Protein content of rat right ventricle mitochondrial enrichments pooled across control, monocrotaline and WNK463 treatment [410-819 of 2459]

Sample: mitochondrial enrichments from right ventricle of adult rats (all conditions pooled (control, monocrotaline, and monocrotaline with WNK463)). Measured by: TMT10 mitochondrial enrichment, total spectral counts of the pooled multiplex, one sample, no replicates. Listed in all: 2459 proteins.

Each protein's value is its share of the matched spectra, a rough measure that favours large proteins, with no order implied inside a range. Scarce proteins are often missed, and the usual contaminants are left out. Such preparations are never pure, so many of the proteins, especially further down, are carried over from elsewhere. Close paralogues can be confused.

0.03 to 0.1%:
Mitochondrial potassium channel ATP-binding subunit (Abcb8): known location: mitochondrion; Phosphatidylserine lipase ABHD16A (Abhd16a): known location: membrane; Acyl-CoA dehydrogenase family, member 10 (Acad10); Acyl-CoA dehydrogenase family, member 8 (Acad8); Acyl-coenzyme A thioesterase 2, mitochondrial (Acot2): known location: mitochondrion; Acyl-CoA thioesterase 9 (Acot9); Peroxisomal acyl-coenzyme A oxidase 1 (Acox1): known location: peroxisome; Acyl-CoA synthetase family member 3 (Acsf3); Acetyl-coenzyme A synthetase (Acss1); Alpha-adducin (Add1): known location: cytoplasm and cytoskeleton; Beta-adducin (Add2): known location: cytoplasm and cytoskeleton; Amylo-1, 6-glucosidase, 4-alpha-glucanotransferase (Glycogen debranching enzyme, glycogen storage disease type III) (Predicted), isoform CRA_a (Agl); Alpha-2-HS-glycoprotein (Ahsg): known location: secreted; Adenylate kinase 4, mitochondrial (Ak4): known location: mitochondrion; A-kinase anchor protein 1, mitochondrial (Akap1): known location: mitochondrion; A-kinase anchor protein 2 (Akap2); Aldehyde dehydrogenase family 3 member A2 (Aldh3a2).
Succinate-semialdehyde dehydrogenase, mitochondrial (Aldh5a1): known location: mitochondrion; Alpha-aminoadipic semialdehyde dehydrogenase (Aldh7a1): known location: cytoplasm and cytosol; 4-trimethylaminobutyraldehyde dehydrogenase (Aldh9a1); Aminopeptidase (Anpep); Annexin A1 (Anxa1): known location: nucleus and cytoplasm; Annexin A3 (Anxa3); Annexin (Anxa4); AP-2 complex subunit mu (Ap2m1): known location: cell membrane and membrane; Apolipoprotein A-I (Apoa1): known location: secreted; Apolipoprotein A-IV (Apoa4): known location: secreted; Apolipoprotein H (Apoh); MICOS complex subunit (Apoo); Coatomer subunit delta (Arcn1): known location: cytoplasm and Golgi; Actin-related protein 2/3 complex subunit 2 (Arpc2): known location: cytoplasm and cytoskeleton; Outer mitochondrial transmembrane helix translocase (Atad1): known location: mitochondrion and peroxisome; Sodium/potassium-transporting ATPase subunit alpha-2 (Atp1a2): known location: membrane and cell membrane; Calcium-transporting ATPase (Atp2a3).
ATPase inhibitor, mitochondrial (Atp5if1): known location: mitochondrion; ATP synthase F(0) complex subunit f, mitochondrial (Atp5mf): known location: mitochondrion; ATP synthase subunit ATP5MPL, mitochondrial (Atp5mpl): known location: mitochondrion; ATP synthase peripheral stalk subunit F6, mitochondrial (Atp5pf): known location: mitochondrion; B-cell receptor-associated protein 31 (Bcap31); 2-oxoisovalerate dehydrogenase subunit alpha, mitochondrial (Bckdha): known location: mitochondrion; BCS1 homolog, ubiquinol-cytochrome c reductase complex chaperone (Bcs1l); Biglycan (Bgn): known location: secreted and extracellular space; Basigin (Bsg): known location: cell membrane and photoreceptor inner segment; eIF5-mimic protein 1 (Bzw2): known location: cytoplasm; Carbonic anhydrase 1 (Ca1): known location: cytoplasm; Voltage-dependent calcium channel subunit alpha-2/delta-1 (Cacna2d1); Adenylyl cyclase-associated protein 1 (Cap1): known location: cell membrane; Macrophage-capping protein (Capg): known location: nucleus and cytoplasm; F-actin-capping protein subunit beta (Capzb): known location: cytoplasm and cytoskeleton; Caveolin (Cav1); Caveolae-associated protein 4 (Cavin4): known location: cytoplasm and myofibril.
T-complex protein 1 subunit gamma (Cct3): known location: cytoplasm; T-complex protein 1 subunit delta (Cct4): known location: cytoplasm and melanosome; T-complex protein 1 subunit eta (Cct7); CD34 antigen (Predicted) (Cd34); CD48 antigen (Cd48): known location: cell membrane and membrane raft; Cadherin 13 (Cdh13); Complement factor H (Cfh); Cofilin-1 (Cfl1): known location: nucleus and cytoplasm; Cytoplasmic linker-associated protein 1 (Clasp1); Caseinolytic peptidase B protein homolog (Clpb); ATP-dependent clpX-like chaperone, mitochondrial (Clpx): known location: mitochondrion; Clusterin (Clu): known location: secreted and nucleus; Calponin-3 (Cnn3); Cytochrome C oxidase assembly factor 3 (Coa3); Collagen type XV alpha 1 chain (Col15a1); Collagen type VI alpha 1 chain (Col6a1); Collagen type VI alpha 2 chain (Col6a2).
Coatomer subunit alpha (Copa); Coatomer subunit beta' (Copb2): known location: cytoplasm and cytosol; Ubiquinone biosynthesis O-methyltransferase, mitochondrial (Coq3): known location: mitochondrion; Ubiquinone biosynthesis monooxygenase COQ6, mitochondrial (Coq6): known location: mitochondrion and Golgi; Coronin (Coro1c); Cytochrome c oxidase subunit 7A2-like (Cox7a2l); Cytochrome c oxidase subunit 7B, mitochondrial (Cox7b): known location: mitochondrion; Carboxypeptidase D (Cpd): known location: cell membrane and nucleus; Copine 3 (Cpne3); Carnitine O-palmitoyltransferase 1, liver isoform (Cpt1a): known location: mitochondrion; Chondroitin sulfate proteoglycan 4 (Cspg4): known location: cell membrane and apical cell membrane; NADH-cytochrome b5 reductase 3 (Cyb5r3): known location: endoplasmic reticulum and mitochondrion; D3ZJ08; Dynactin subunit 1 (Dctn1): known location: cytoplasm and cytoskeleton; Dynactin subunit 2 (Dctn2): known location: cytoplasm and cytoskeleton; DNA damage-binding protein 1 (Ddb1); Dolichyl-diphosphooligosaccharide--protein glycosyltransferase 48 kDa subunit (Ddost): known location: endoplasmic reticulum.
DEAD-box helicase 3, X-linked (Ddx3x); DEAD (Asp-Glu-Ala-Asp) box polypeptide 5 (Ddx5); ATP synthase subunit s, mitochondrial (Dmac2l): known location: mitochondrion; Dematin actin binding protein (Dmtn); DnaJ heat shock protein family (Hsp40) member A3 (Dnaja3); DnaJ heat shock protein family (Hsp40) member C19 (Dnajc19); Dynamin-1-like protein (Dnm1l): known location: cytoplasm and cytosol; Dynamin-2 (Dnm2): known location: cytoplasm and cytoskeleton; Dipeptidyl peptidase 4 (Dpp4): known location: secreted and cell membrane; Dihydropyrimidinase-related protein 3 (Dpysl3): known location: cytoplasm and cell projection; Early endosome antigen 1 (Eea1); Elongation factor 1-beta (Eef1b2); Elongation factor 1-delta (Eef1d): known location: nucleus; Eukaryotic translation initiation factor 3 subunit A (Eif3a): known location: cytoplasm; Eukaryotic initiation factor 4A-II (Eif4a2); Eukaryotic translation initiation factor 4 gamma, 1 (Eif4g1); Endonuclease (Endog).
Endoplasmic reticulum resident protein 29 (Erp29): known location: endoplasmic reticulum and melanosome; Erp44; Extended synaptotagmin-1 (Esyt1): known location: endoplasmic reticulum and cell membrane; Uncharacterized protein (F1LUD3); Protein FAM162A (Fam162a): known location: mitochondrion; Protein FAM210A (Fam210a): known location: membrane and mitochondrion; Ferrochelatase (Fech); Fibrinogen beta chain (Fgb): known location: secreted; Fibrinogen gamma chain (Fgg): known location: secreted; Four and a half LIM domains 1 (Fhl1); Ribosomal protein L13A (Flt3lg); FUN14 domain-containing 2 (Fundc2); Group specific component (Gc); Glutaryl-CoA dehydrogenase (Gcdh); GCN1 activator of EIF2AK4 (Gcn1); Guanine deaminase (Gda); Rab GDP dissociation inhibitor beta (Gdi2): known location: cytoplasm and membrane.
Gap junction alpha-1 protein (Gja1): known location: cell membrane and cell junction; Guanine nucleotide binding protein, alpha 11 (Gna11); Guanine nucleotide-binding protein G(o) subunit alpha (Gnao1): known location: cell membrane and membrane; Golgin subfamily A member 2 (Golga2); Golgin subfamily A member 5 (Golga5): known location: Golgi; Golgi integral membrane protein 4 (Golim4); Glypican-1 (Gpc1); Glycerol-3-phosphate dehydrogenase [NAD(+)], cytoplasmic (Gpd1): known location: cytoplasm; Glycerol-3-phosphate dehydrogenase (Gpd1l); Glucose-6-phosphate isomerase (Gpi): known location: cytoplasm and secreted; Glutathione peroxidase (Gpx1); Phospholipid hydroperoxide glutathione peroxidase (Gpx4): known location: nucleus and nucleolus; GrpE protein homolog 1, mitochondrial (Grpel1): known location: mitochondrion; Gup1, glycerol uptake/transporter homolog (Yeast) (Predicted) (Hhatl); Huntingtin interacting protein 1, isoform CRA_a (Hip1); High mobility group protein B1 (Hmgb1): known location: nucleus and cytoplasm; Hydroxymethylglutaryl-CoA lyase, mitochondrial (Hmgcl): known location: mitochondrion and peroxisome.
Heterogeneous nuclear ribonucleoprotein C, isoform CRA_a (Hnrnpc); Heterogeneous nuclear ribonucleoprotein K (Hnrnpk): known location: cytoplasm and nucleus; Hypoxanthine-guanine phosphoribosyltransferase (Hprt1): known location: cytoplasm; Hemopexin (Hpx): known location: secreted; Heat shock protein beta-1 (Hspb1): known location: cytoplasm and nucleus; Isoleucyl-tRNA synthetase 2, mitochondrial (Iars2); Isocitrate dehydrogenase (Idh3g); Ig gamma-2A chain C region (Igg-2a); Integrin alpha 5 (Mapped) (Itga5); Integrin alpha-7 (Itga7): known location: membrane; Integrin subunit alpha V (Itgav); Integrin beta (Itgb2); Inter-alpha trypsin inhibitor, heavy chain 1 (Itih1); Inter-alpha-trypsin inhibitor heavy chain 2 (Itih2); Kininogen-1 (Kng1); Lactamase, beta (Lactb); Laminin subunit beta-2 (Lamb2): known location: secreted and extracellular space.
LIM and calponin homology domains 1 (Limch1); Lamin-B1 (Lmnb1); Leucyl-cystinyl aminopeptidase (Lnpep): known location: cell membrane and endomembrane system; Large ribosomal subunit protein eL21 (LOC134484062); Serine protease inhibitor A3N (LOC299282); Lon protease homolog, mitochondrial (Lonp1): known location: mitochondrion; Lipoprotein lipase (Lpl): known location: cell membrane and secreted; Lymphocyte specific 1, isoform CRA_a (Lsp1); M0RBA8; Microtubule-associated protein 1B (Map1b): known location: cytoplasm and cytoskeleton; Lactadherin (Mfge8): known location: membrane and secreted; MIA SH3 domain ER export factor 3 (Mia3); Malonyl-CoA decarboxylase, mitochondrial (Mlycd): known location: cytoplasm and mitochondrion; Methylmalonyl-CoA mutase (Mmut); Large ribosomal subunit protein mL37 (Mrpl37): known location: mitochondrion; Mitochondrial ribosomal protein L39 (Mrpl39); Small ribosomal subunit protein mS31 (Mrps31): known location: mitochondrion.
ATP synthase F(0) complex subunit 8 (Mt-atp8): known location: mitochondrion; NADH-ubiquinone oxidoreductase chain 5 (Mt-nd5): known location: mitochondrion; Mitochondrial carrier 2 (Mtch2); Metaxin 2 (Mtx2); Myosin-4 (Myh4); Unconventional myosin-Ib (Myo1b); Myoferlin (Myof); NSF attachment protein gamma (Napg); N-myc downstream regulated gene 2, isoform CRA_a (Ndrg2); NADH dehydrogenase [ubiquinone] 1 alpha subcomplex subunit 8 (Ndufa8); NADH dehydrogenase (Ubiquinone) 1 alpha subcomplex, assembly factor 1 (Predicted), isoform CRA_a (Ndufaf1); NADH dehydrogenase [ubiquinone] 1 alpha subcomplex assembly factor 4 (Ndufaf4): known location: mitochondrion and membrane; NADH dehydrogenase (Ubiquinone) 1 beta subcomplex, 11 (Predicted) (Ndufb11); NADH dehydrogenase [ubiquinone] 1 beta subcomplex subunit 8, mitochondrial (Ndufb8); Nidogen-1 (Nid1); NLR family member X1 (Nlrx1); Nodal modulator 1 (Nomo1).
Aminopeptidase (Npepps); Nucleophosmin (Npm1): known location: nucleus and nucleolus; Nebulin-related-anchoring protein (Nrap); NSFL1 cofactor p47 (Nsfl1c): known location: nucleus and Golgi; 5'-nucleotidase (Nt5e): known location: cell membrane; Nucleobindin-1 (Nucb1): known location: Golgi and cytoplasm; OXA1L, mitochondrial inner membrane protein (Oxa1l); Protein kinase C and casein kinase substrate in neurons 2 protein (Pacsin2): known location: cytoplasm and cytoskeleton; Presequence translocase-associated motor 16 (Pam16); Parkinson disease protein 7 homolog (Park7): known location: cell membrane and cytoplasm; Pre-B-cell leukemia transcription factor-interacting protein 1 (Pbxip1): known location: cytoplasm and cytoskeleton; [Pyruvate dehydrogenase (acetyl-transferring)] kinase isozyme 1, mitochondrial (Pdk1): known location: mitochondrion; Protein-serine/threonine kinase (Pdk2); Platelet endothelial cell adhesion molecule (Pecam1): known location: cell membrane and membrane raft; Phosphoglucomutase 1 (Pgm1); Phosphatidylinositol binding clathrin assembly protein, isoform CRA_d (Picalm); Pitrilysin metallopeptidase 1 (Pitrm1).
Phospholipase B-like 1 (Plbd1): known location: lysosome; Perilipin (Plin2); Perilipin (Plin3); Plastin-3 (Pls3): known location: cytoplasm; Plexin B2 (Plxnb2); Inorganic pyrophosphatase 2 (Ppa2); Protein phosphatase 1A (Ppm1a): known location: nucleus and cytoplasm; Protein phosphatase 2 (Formerly 2A), regulatory subunit A (PR 65), alpha isoform, isoform CRA_a (Ppp2r1a); Peroxiredoxin-5, mitochondrial (Prdx5): known location: mitochondrion and cytoplasm; Peroxiredoxin-6 (Prdx6): known location: cytoplasm and lysosome; Protein kinase, cAMP-dependent, catalytic, alpha (Prkaca); Protein kinase C substrate 80K-H (Prkcsh); Proteasome subunit alpha type-2 (Psma2): known location: cytoplasm and nucleus; Prostacyclin synthase (Ptgis): known location: endoplasmic reticulum; Alpha-1,4 glucan phosphorylase (Pygb); Pyridine nucleotide-disulfide oxidoreductase domain-containing protein 2 (Pyroxd2): known location: mitochondrion; Complement C2 (Q7TP05).
Ras-related protein Rab-11B (Rab11b): known location: recycling endosome membrane and cytoplasmic vesicle; Ras-related protein Rab-14 (Rab14): known location: recycling endosome and early endosome membrane; Ras-related protein Rab-18 (Rab18): known location: endoplasmic reticulum and Golgi; RAB5B, member RAS oncogene family (Rab5b); Ras-related protein Rab-6A (Rab6a): known location: Golgi and cytoplasmic vesicle; Ras-related protein Ral-A (Rala): known location: cell membrane and cleavage furrow; RALY heterogeneous nuclear ribonucleoprotein (Raly); Ras-related protein Rap-1A (Rap1a): known location: cell membrane and cytoplasm; RNA-binding motif protein, X chromosome retrogene-like (Rbmxrtl): known location: nucleus; Radixin (Rdx); Receptor expression-enhancing protein 5 (Reep5): known location: endoplasmic reticulum and sarcoplasmic reticulum membrane; Regulator of microtubule dynamics protein 1 (Rmdn1); Rho-associated protein kinase (Rock2); Large ribosomal subunit protein uL1 (Rpl10a): known location: cytoplasm; Large ribosomal subunit protein uL5 (Rpl11): known location: nucleus and nucleolus; 60S ribosomal protein L14 (Rpl14); Large ribosomal subunit protein eL20 (Rpl18a): known location: cytoplasm.
Large ribosomal subunit protein eL19 (Rpl19): known location: cytoplasm; Large ribosomal subunit protein uL15 (Rpl27a): known location: cytoplasm; 60S ribosomal protein L28 (Rpl28); Large ribosomal subunit protein eL31 (Rpl31): known location: cytoplasm; Large ribosomal subunit protein uL29 (Rpl35): known location: cytoplasm; Large ribosomal subunit protein eL33 (Rpl35a): known location: cytoplasm; Large ribosomal subunit protein eL38 (Rpl38): known location: cytoplasm; Ribosomal protein L3-like (Rpl3l); Large ribosomal subunit protein P2 (Rplp2); Dolichyl-diphosphooligosaccharide--protein glycosyltransferase subunit 2 (Rpn2): known location: endoplasmic reticulum; Small ribosomal subunit protein uS15 (Rps13): known location: cytoplasm and nucleus; Small ribosomal subunit protein uS8 (Rps15a): known location: cytoplasm and nucleus; Small ribosomal subunit protein eS17 (Rps17): known location: cytoplasm and nucleus; Small ribosomal subunit protein uS5 (Rps2): known location: cytoplasm and nucleus; Small ribosomal subunit protein uS12 (Rps23): known location: cytoplasm and cytosol; 40S ribosomal protein S24 (Rps24); Small ribosomal subunit protein eS25 (Rps25): known location: cytoplasm.
Ubiquitin-ribosomal protein eS31 fusion protein (Rps27a): known location: cytoplasm and nucleus; 40S ribosomal protein S6 (Rps6); Small ribosomal subunit protein eS7 (Rps7): known location: cytoplasm and cytoskeleton; Small ribosomal subunit protein eS8 (Rps8): known location: cytoplasm and membrane; Small ribosomal subunit protein uS2 (Rpsa): known location: cell membrane and cytoplasm; RNA-splicing ligase RtcB homolog (Rtcb): known location: nucleus and cytoplasm; Reticulon-4 (Rtn4): known location: endoplasmic reticulum and cell membrane; Saccharopine dehydrogenase-like oxidoreductase (Sccpdh); Short chain dehydrogenase/reductase family 39U, member 1 (Sdr39u1); Septin 7 (Sept7); Septin-11 (Septin11): known location: cytoplasm and cytoskeleton; Septin-9 (Septin9): known location: cytoplasm and cytoskeleton; Serine protease inhibitor A3K (Serpina3k): known location: secreted; Endophilin-B1 (Sh3glb1): known location: cytoplasm and Golgi; Serine hydroxymethyltransferase (Shmt2); Solute carrier family 12 member 7 (Slc12a7): known location: cell membrane; Monocarboxylate transporter 1 (Slc16a1): known location: cell membrane and basolateral cell membrane.
Mitochondrial adenyl nucleotide antiporter SLC25A24 (Slc25a24); Syntrophin, basic 1 (Predicted) (Sntb1); Sorting nexin 2 (Snx2); Sorbin and SH3 domain-containing protein 1 (Sorbs1); Stabilin 1 (Stab1); Stress-induced-phosphoprotein 1 (Stip1): known location: cytoplasm and nucleus; RCG45489, isoform CRA_a (Stom); Stomatin-like protein 2, mitochondrial (Stoml2): known location: cell membrane and mitochondrion; Syntaxin-12 (Stx12); Synaptojanin-2-binding protein (Synj2bp): known location: mitochondrion; Mitochondrial import inner membrane translocase subunit Tim13 (Timm13): known location: mitochondrion; Mitochondrial import inner membrane translocase subunit TIM50 (Timm50); Talin 2 (Tln2); Tropomodulin-1 (Tmod1); Mitochondrial import receptor subunit TOM40 homolog (Tomm40); Tropomyosin alpha-3 chain (Tpm3): known location: cytoplasm and cytoskeleton; Tropomyosin alpha-4 chain (Tpm4): known location: cytoplasm and cytoskeleton.
Tripeptidyl-peptidase 2 (Tpp2): known location: cytoplasm and nucleus; Translationally-controlled tumor protein (Tpt1): known location: cytoplasm; Tubulin alpha-8 chain (Tuba8): known location: cytoplasm and cytoskeleton; Tubulin beta-4B chain (Tubb4b): known location: cytoplasm and cytoskeleton; Ubiquitin-like modifier-activating enzyme 1 (Uba1): known location: cytoplasm and mitochondrion; RCG62582, isoform CRA_b (Ubap2l); E3 UFM1-protein ligase 1 (Ufl1): known location: endoplasmic reticulum and cytoplasm; Unc-45 myosin chaperone B (Unc45b); General vesicular transport factor p115 (Uso1): known location: cytoplasm and cytosol; Ubiquitin carboxyl-terminal hydrolase (Usp5); Utrophin (Utrn): known location: postsynaptic cell membrane and cytoplasm; Vesicle-associated membrane protein-associated protein B (Vapb): known location: endoplasmic reticulum; Synaptic vesicle membrane protein VAT-1 homolog (Vat1): known location: cytoplasm and mitochondrion; Xanthine dehydrogenase/oxidase (Xdh): known location: peroxisome and cytoplasm; Tyrosine--tRNA ligase, cytoplasmic (Yars1): known location: cytoplasm and nucleus; ATP-dependent zinc metalloprotease YME1L1 (Yme1l1): known location: mitochondrion; 14-3-3 protein beta/alpha (Ywhab): known location: cytoplasm and melanosome.
14-3-3 protein epsilon (Ywhae): known location: nucleus and cytoplasm; 14-3-3 protein eta (Ywhah): known location: cytoplasm.

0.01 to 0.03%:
Amine oxidase (A0A0G2JWZ2); 3-ketoacyl-CoA thiolase A, peroxisomal (Acaa1a): known location: peroxisome; Actin-related protein 2 (Actr2): known location: cytoplasm and cytoskeleton; Actin-related protein 3 (Actr3): known location: cytoplasm and cytoskeleton; AFG1-like ATPase (Afg1l): known location: mitochondrion; AFG3(ATPase family gene 3)-like 1 (S. cerevisiae) (Afg3l1); AP-2 complex subunit alpha (Ap2a1); Apolipoprotein A-II (Apoa2): known location: secreted; Apolipoprotein B-100 (Apob): known location: cytoplasm and secreted; ADP-ribosylation factor GTPase-activating protein 2 (Arfgap2): known location: cytoplasm and Golgi; Armadillo repeat-containing protein 10 (Armc10): known location: endoplasmic reticulum and mitochondrion; Actin-related protein 2/3 complex subunit 1B (Arpc1b): known location: cytoplasm and cytoskeleton; Actin-related protein 2/3 complex subunit 5 (Arpc5): known location: cytoplasm and cytoskeleton; Bcl2-associated athanogene 3 (Bag3); Branched-chain-amino-acid aminotransferase, mitochondrial (Bcat2): known location: mitochondrion; 3'(2'),5'-bisphosphate nucleotidase 1 (Bpnt1); C4b-binding protein alpha chain (C4bpa): known location: secreted; Centrosomal protein 85 (Cep85); Carboxylesterase 1D (Ces1d): known location: endoplasmic reticulum and cytoplasm; CAP-Gly domain-containing linker protein 2 (Clip2); Citramalyl-CoA lyase, mitochondrial (Clybl): known location: mitochondrion.
2',3'-cyclic-nucleotide 3'-phosphodiesterase (Cnp): known location: membrane and melanosome; NADPH-dependent 3-demethoxyubiquinone 3-hydroxylase, mitochondrial (Coq7): known location: mitochondrion; Coronin-1A (Coro1a): known location: cytoplasm and cytoskeleton; Cytochrome c oxidase subunit (Cox6a2); Carboxypeptidase Q (Cpq): known location: endoplasmic reticulum and Golgi; Cysteine-rich protein 2 (Crip2); Dephospho-CoA kinase domain-containing protein (Dcakd); Dihydroorotate dehydrogenase (quinone), mitochondrial (Dhodh): known location: mitochondrion; DnaJ (Hsp40) homolog, subfamily C, member 11 (Dnajc11); Eukaryotic translation initiation factor 2A (Eif2a); Ectonucleotide pyrophosphatase/phosphodiesterase family member 3 (Enpp3): known location: cell membrane and apical cell membrane; Extended synaptotagmin 2 (Esyt2); Peptidylprolyl isomerase (Fkbp15); Alpha glucosidase 2 alpha neutral subunit (Predicted) (Ganab); Beta-galactosidase (Glb1); Golgi apparatus protein 1 (Glg1); Lactoylglutathione lyase (Glo1); Guanine nucleotide-binding protein subunit alpha-13 (Gna13): known location: membrane and melanosome; Guanine nucleotide-binding protein G(i) subunit alpha-2 (Gnai2): known location: cytoplasm and cell membrane; Guanine nucleotide-binding protein G(I)/G(S)/G(T) subunit beta-3 (Gnb3); Golgin subfamily A member 4 (Golga4).
Glutathione S-transferase Mu 2 (Gstm2): known location: cytoplasm; Histone H1.5 (H1-5): known location: nucleus and chromosome; Hebp1 protein (Hebp1); Histone H2A (Hist2h2ac); Integrin alpha-1 (Itga1): known location: membrane; Cytosol aminopeptidase (Lap3): known location: cytoplasm; Mitochondrial ribosomal protein L1-like (LOC100359687); Diablo-like (LOC100360940); Leucine-rich repeat-containing protein 59 (Lrrc59): known location: microsome membrane and endoplasmic reticulum; Tyrosine-protein kinase Lyn (Lyn): known location: cell membrane and nucleus; Mitochondrial antiviral-signaling protein (Mavs): known location: mitochondrion and peroxisome; Malectin (Mlec): known location: endoplasmic reticulum; Mannosyl-oligosaccharide glucosidase (Mogs): known location: endoplasmic reticulum; Mitochondrial pyruvate carrier 2 (Mpc2): known location: mitochondrion; 39S ribosomal protein L3, mitochondrial (Mrpl3); Mitochondrial ribosomal protein S23 (Mrps23); Cytochrome b (Mt-cyb): known location: mitochondrion; Mitochondrial carrier 1 (Mtch1); Myeloid-associated differentiation marker (Myadm): known location: membrane; Myosin, heavy polypeptide 10, non-muscle, isoform CRA_b (Myh10); NADH dehydrogenase [ubiquinone] 1 beta subcomplex subunit 1 (Ndufb1): known location: mitochondrion.
Paralemmin-1 (Palm): known location: cell membrane and cell projection; Peptidylglycine alpha-amidating monooxygenase (Pam): known location: cytoplasmic vesicle and secretory vesicle membrane; Peptide deformylase (Pdf); PDZ and LIM domain protein 1 (Pdlim1): known location: cytoplasm and cytoskeleton; PPARGC1 and ESRR-induced regulator, muscle 1 (Perm1); Pleckstrin homology-like domain family B member 1 (Phldb1); Phytanoyl-CoA dioxygenase, peroxisomal (Phyh): known location: peroxisome; Phospholamban (Pln): known location: endoplasmic reticulum and sarcoplasmic reticulum membrane; Mitochondrial-processing peptidase subunit beta (Pmpcb): known location: mitochondrion; cAMP-dependent protein kinase type II-alpha regulatory subunit (Prkar2a): known location: cytoplasm and cell membrane; Proteasome subunit alpha type-3 (Psma3): known location: cytoplasm and nucleus; 26S proteasome regulatory subunit 4 (Psmc1): known location: cytoplasm and nucleus; Proteasome (Prosome, macropain) activator subunit 1 (Psme1); Phosphatidylglycerophosphatase and protein-tyrosine phosphatase 1 (Ptpmt1): known location: mitochondrion; RAB11 family-interacting protein 5 (Rab11fip5); Ras-related protein Rab-35 (Rab35): known location: cell membrane and membrane; Retinol dehydrogenase 13 (Rdh13); Similar to fatty acid translocase/CD36 (RGD1565355); Large ribosomal subunit protein uL22 (Rpl17): known location: cytoplasm; Large ribosomal subunit protein eL29 (Rpl29): known location: cytoplasm; Phosphatidylinositol-3-phosphatase SAC1 (Sacm1l): known location: endoplasmic reticulum and Golgi.
Retinoid-inducible serine carboxypeptidase (Scpep1): known location: secreted; Vesicle-trafficking protein SEC22b (Sec22b): known location: endoplasmic reticulum and Golgi; Serine (Or cysteine) peptidase inhibitor, clade C (Antithrombin), member 1 (Serpinc1); Sideroflexin-3 (Sfxn3): known location: mitochondrion; Sialic acid-binding Ig-like lectin 1 (Siglec1); Mitochondrial glutamate carrier 1 (Slc25a22): known location: mitochondrion; Mitochondrial coenzyme A transporter SLC25A42 (Slc25a42): known location: mitochondrion; Sodium/calcium exchanger 1 (Slc8a1): known location: cell membrane and cell projection; SRP receptor subunit alpha (Srpra); Tight junction protein ZO-1 (Tjp1): known location: cell membrane and cell junction; Transketolase (Tkt); Transmembrane emp24 domain-containing protein 10 (Tmed10): known location: endoplasmic reticulum and Golgi; Transmembrane protein 143 (Tmem143); Tumor protein D54 (Tpd52l2); Titin (Ttn); Thioredoxin reductase 2, mitochondrial (Txnrd2): known location: mitochondrion; von Willebrand factor A domain-containing 8 (Vwa8); Uncharacterized protein (Xirp1).